DPPA4 Developmental pluripotency-associated protein 4 in Homo sapiens

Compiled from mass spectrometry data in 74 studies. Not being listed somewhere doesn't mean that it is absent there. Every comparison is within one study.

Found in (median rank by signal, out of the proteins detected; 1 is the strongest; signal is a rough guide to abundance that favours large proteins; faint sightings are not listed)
  pluripotent stem cells | rank 240 of 5600 (1 study)
  embryonic stem cells | rank 570 of 7100 (6 studies, 370 to 1600)
  induced pluripotent stem cells | rank 580 of 7000 (20 studies, middle half 420 to 770)
  NT2-D1 cells | rank 640 of 4800 (1 study)
  NT2 cells | rank 730 of 6100 (2 studies, 510 to 950)
  iPSC-derived cardiomyocyte differentiation culture | rank 680 of 4400 (1 study)
  kidney organoids | rank 720 of 3500 (1 study)
  iPS cells | rank 730 of 3400 (5 studies, 620 to 990)
  ChiPS4 cells | rank 840 of 3900 (1 study)
  trophectoderm-like cells | rank 1300 of 8600 (1 study)
  2102Ep cells | rank 900 of 3200 (1 study)
  blastocyst | rank 1300 of 5800 (1 study)
  H9 embryonic stem cells | rank 1200 of 4600 (1 study)
  iPSC-derived neurons | rank 1600 of 6900 (3 studies, 600 to 1900)
  induced hepatocytes | rank 1700 of 5900 (1 study)
  naive pluripotent stem cells | rank 1500 of 4300 (1 study)
  stem cell-derived cerebral organoids | rank 1700 of 5600 (1 study)
  iPSC-derived cardiac cells | rank 1900 of 6800 (1 study)
  embryoid bodies | rank 2400 of 7200 (1 study)
  mobilized peripheral blood CD34+ cells | rank 2600 of 8300 (1 study)
  brainstem organoids | rank 1900 of 3000 (1 study)
  Ramos cells | rank 2800 of 6800 (1 study)
  HAP1 cells | rank 2900 of 7100 (10 studies, middle half 2100 to 3700)
  CD34+ hematopoietic stem/progenitor cells | rank 3200 of 7000 (1 study)
  iPSC-derived midbrain progenitor cells | rank 3900 of 6700 (1 study)
  2-cell embryo | rank 3900 of 6100 (1 study)
  iPSC-derived astrocytes (Homo sapiens with JC polyomavirus) | rank 4500 of 7600 (1 study)
  iPSC-derived neural cells | rank 5000 of 8300 (1 study)
  induced neurons | rank 5200 of 8700 (2 studies, 5000 to 5400)
  HEK293 cells | rank 4900 of 7700 (1 study)
  hESC-derived organoids | rank 4800 of 7200 (1 study)

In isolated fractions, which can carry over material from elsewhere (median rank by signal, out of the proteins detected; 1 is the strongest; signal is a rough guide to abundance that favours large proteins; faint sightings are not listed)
  naive pluripotent stem cells, chromatin | rank 310 of 5600 (1 study)
  NCCIT cells, membranes | rank 640 of 3400 (1 study)
  HAP1 cells, nucleus | rank 640 of 2400 (1 study)
  kidney organoids, cellular fraction | rank 1100 of 4100 (1 study)

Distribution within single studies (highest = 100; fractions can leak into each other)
  induced pluripotent stem cells 100, embryoid bodies 26, foreskin fibroblasts 8
  induced pluripotent stem cells 100, HT-29 cells 4, RKO cells 3
  embryonic stem cells 100, embryoid bodies 37, foreskin fibroblasts 17
  embryonic stem cells 100, embryoid bodies 31, foreskin fibroblasts 15
  embryonic stem cells 100, 2102Ep cells 39
  induced pluripotent stem cells 100
  fractions of neural stem cells: nucleus 100, whole 31, cytosol 17

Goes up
  iPSC 201B7 vs parental dermal fibroblasts [human induced pluripotent stem cells 201B7 vs human dermal fibroblasts HDF1388 in culture]: quantified only in iPSC (n=3)

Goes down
  day 25 vs day 0 of differentiation [human cerebral organoids derived from stem cells]: 4.8-fold (n=4)
  day 43 vs day 0 of differentiation [human cerebral organoids derived from stem cells]: 6.8-fold (n=4)
  day 70 vs day 0 of differentiation [human cerebral organoids derived from stem cells]: 8-fold (n=4)
  day 120 vs day 0 of differentiation [human cerebral organoids derived from stem cells]: 8.1-fold (n=4)
  cortical organoids (IDMA medium) vs undifferentiated iPSCs [10-week cortical organoids differentiated from human induced pluripotent stem cells vs human induced pluripotent stem cells (UCLiOO017-A-1 line)]: quantified only in iPSC (n=3)
  embryoid bodies vs iPSCs [embryoid bodies differentiated from human hi12 iPSCs vs human hi12 induced pluripotent stem cells]: 3.7-fold (n=3)
  embryoid body differentiation vs undifferentiated stem cells [embryoid bodies differentiated from human H9 embryonic stem cells vs human H9 embryonic stem cells]: 2.7-fold (n=3)
  embryoid body differentiation vs undifferentiated stem cells [embryoid bodies differentiated from human HS980 embryonic stem cells vs human HS980 embryonic stem cells]: 3.2-fold (n=3)
  14 days on 2D polystyrene vs day 0 [CD34-positive hematopoietic stem cells from mobilized peripheral blood of healthy donors, expanded in vitro]: 1.7-fold (n=4)
  14 days on 3D PDMS scaffolds vs day 0 [CD34-positive hematopoietic stem cells from mobilized peripheral blood of healthy donors, expanded in vitro]: 1.6-fold (n=4)
  induced hepatocytes vs iPSCs, both control [induced hepatocytes differentiated from human iPSCs in culture vs human induced pluripotent stem cells]: 5.4-fold (n=5)
  Ngn2-induced neurons (18 days) vs hiPSCs [human hiPSC-derived Ngn2-induced neurons vs human hiPSCs]: 38-fold (n=2)
  differentiation time point 10 vs time point 1 [human iPSC-derived NGN2-induced glutamatergic neurons]: 11-fold (n=2)
  day 1 vs day 0 of neuronal differentiation [H9 human embryonic stem cells differentiating into induced neurons by NGN2 induction]: 2.8-fold (n=2)
  day 2 vs day 0 of neuronal differentiation [H9 human embryonic stem cells differentiating into induced neurons by NGN2 induction]: 7.3-fold (n=2)
  day 4 vs day 0 of neuronal differentiation [H9 human embryonic stem cells differentiating into induced neurons by NGN2 induction]: 17-fold (n=2)
  day 6 vs day 0 of neuronal differentiation [H9 human embryonic stem cells differentiating into induced neurons by NGN2 induction]: 22-fold (n=2); this study has 3 more such comparisons
  9 days of differentiation vs undifferentiated iPSCs [human iPSC-derived NGN2-induced glial-free excitatory neurons (igNeurons) differentiated from iPSCs]: 59-fold (n=3)
  day 15 vs day 9 of differentiation [human iPSC-derived NGN2-induced glial-free excitatory neurons (igNeurons) differentiated from iPSCs]: 7.6-fold (n=3)
  day 40 neurons vs undifferentiated iPSCs [human iPSC-derived NGN2-induced glial-free excitatory neurons (igNeurons) differentiated from iPSCs]: 2900-fold (n=3)
  day 7 of neuronal induction vs undifferentiated iPSCs [human iPSC-derived cells carrying doxycycline-inducible NGN2, cultured feeder-free]: 28-fold (n=3)
  day 14 of neuronal induction vs undifferentiated iPSCs [human iPSC-derived cells carrying doxycycline-inducible NGN2, cultured feeder-free]: 21-fold (n=3)
  ML792 (400 nM, 48 h) vs DMSO vehicle [human ChiPS4 induced pluripotent stem cells]: 1.6-fold (n=4)
  day 60 vs day 5 of maturation, wild type [human iPSC-derived cardiomyocytes]: 7.7-fold (n=3)
  day 60 vs day 5 of maturation, cTnC D65A mutant [human iPSC-derived cardiomyocytes]: 7.5-fold (n=3)
  day 17 of differentiation vs day 0 [human induced pluripotent stem cells differentiated into keratinocytes in culture]: 55-fold (n=5)
  passage 0 vs day 17 of differentiation [human induced pluripotent stem cells differentiated into keratinocytes in culture]: quantified only in Day 17 (n=5)
  day 3 of neuronal differentiation vs undifferentiated iPSCs [human KOLF2.1J iPSCs differentiated into neurons in culture]: 3.8-fold (n=5)
  day 7 of neuronal differentiation vs undifferentiated iPSCs [human KOLF2.1J iPSCs differentiated into neurons in culture]: 21-fold (n=5)
  day 10 of neuronal differentiation vs undifferentiated iPSCs [human KOLF2.1J iPSCs differentiated into neurons in culture]: 79-fold (n=5)
  day 14 of neuronal differentiation vs undifferentiated iPSCs [human KOLF2.1J iPSCs differentiated into neurons in culture]: 60-fold (n=5); this study has 2 more such comparisons
  day 3 vs day 0 of doxycycline-induced NGN3 differentiation [human NGN3-inducible iPSC-derived neurons (NGN3m line) differentiated in culture]: 2.5-fold (n=3)
  day 5 vs day 0 of doxycycline-induced NGN3 differentiation [human NGN3-inducible iPSC-derived neurons (NGN3m line) differentiated in culture]: 3.6-fold (n=3)
  day 4 of differentiation vs day 0 iPSCs [human Ff-I01 iPSCs differentiated into hepatocyte-like cells in 2D culture]: 4.3-fold (n=2)
  day 7 of differentiation vs day 0 iPSCs [human Ff-I01 iPSCs differentiated into hepatocyte-like cells in 2D culture]: 10-fold (n=3)
  day 9 of differentiation vs day 0 iPSCs [human Ff-I01 iPSCs differentiated into hepatocyte-like cells in 2D culture]: 24-fold (n=3)
  day 11 of differentiation vs day 0 iPSCs [human Ff-I01 iPSCs differentiated into hepatocyte-like cells in 2D culture]: 33-fold (n=3); this study has 3 more such comparisons
  differentiation time point 10 vs time point 1 [human iPSC-derived patterned motor neurons]: 4.8-fold (n=2)
  day 21 neural stem cells vs day 0 iPSCs [3D neural stem cell spheroids derived from human SBAD2 iPSCs by neural induction vs human SBAD2 induced pluripotent stem cells]: 25-fold (n=5)
  4 days vs 0 min of differentiation [human pluripotent stem cells differentiating into cerebral organoids]: 1.7-fold (n=4)
  8 days vs 0 min of differentiation [human pluripotent stem cells differentiating into cerebral organoids]: 1.8-fold (n=4)
  2% DMSO vs N2B27 medium without DMSO [human naive pluripotent stem cells differentiated in 2D culture toward trophectoderm]: 5.5-fold

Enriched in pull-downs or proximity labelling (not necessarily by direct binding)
  DPPA2 pull-down vs mouse IgG control, wild-type clones [RIME chromatin immunoprecipitations from human NCI-H661 lung cancer cells]: quantified only in WT DPPA2 IP (n=3)
  DPPA4 pull-down in wild-type vs DPPA2+4 double-knockout clones [RIME chromatin immunoprecipitations from human NCI-H661 lung cancer cells]: quantified only in WT DPPA4 IP (n=4)

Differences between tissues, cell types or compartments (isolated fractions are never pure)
  embryonal carcinoma cells vs foreskin fibroblasts [Homo sapiens]: quantified only in EC cells (n=3)
  embryonic stem cells vs foreskin fibroblasts [Homo sapiens]: quantified only in hESCs (n=3)
  fibroblasts vs embryonic stem cells [Homo sapiens]: 3-fold lower (n=3)
  fibroblasts vs iPSCs [Homo sapiens]: 13-fold lower (n=3)
  foreskin fibroblasts vs H9 embryonic stem cells [Homo sapiens]: 5.9-fold lower (n=3)
  foreskin fibroblasts vs HS980 embryonic stem cells [Homo sapiens]: 6.4-fold lower (n=3)
  HT-29 cells vs iPSCs [Homo sapiens]: 24-fold lower (n=3)
  HUVECs vs iPSCs [Homo sapiens]: quantified only in iPSC (n=3)
  hiPS cells vs HEK293 cells, both carrying inducible KRAB-dCas9 [Homo sapiens]: 87-fold higher (n=3)
  nucleus vs whole cell input [human neural stem cells]: 3.2-fold higher (n=4)
  nucleus vs cytosol [human neural stem cells]: 5.9-fold higher (n=4)
  RKO cells vs iPSCs [Homo sapiens]: 31-fold lower (n=3)

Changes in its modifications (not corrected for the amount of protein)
  K107 acetylation (Q7L190): HDAC2 knockout with catalytically inactive HDAC2 vs wild type [human HAP1 cells]: 1.8-fold higher (n=3)
  K107 acetylation (Q7L190): HDAC3 knockout with catalytically inactive HDAC3 vs wild type [human HAP1 cells]: 1.7-fold higher (n=3)
  K77 acetylation (Q7L190): HDAC2 knockout with catalytically inactive HDAC2 vs wild type [human HAP1 cells]: 2-fold higher (n=3)
  K77 acetylation (Q7L190): HDAC3 knockout with catalytically inactive HDAC3 vs wild type [human HAP1 cells]: 1.7-fold higher (n=3)
  S221 phosphorylation (Q7L190): 4 days vs 0 min of differentiation [human pluripotent stem cells differentiating into cerebral organoids]: 1.5-fold lower (n=4)
  S221 phosphorylation (Q7L190): 8 days vs 0 min of differentiation [human pluripotent stem cells differentiating into cerebral organoids]: 1.7-fold lower (n=4)
  T215 phosphorylation (Q7L190): 1 day vs 0 min of differentiation [human pluripotent stem cells differentiating into cerebral organoids]: 1.3-fold lower (n=4)
  T215 phosphorylation (Q7L190): 4 days vs 0 min of differentiation [human pluripotent stem cells differentiating into cerebral organoids]: 1.5-fold lower (n=4)
  T215 phosphorylation (Q7L190): 8 days vs 0 min of differentiation [human pluripotent stem cells differentiating into cerebral organoids]: 1.9-fold lower (n=4)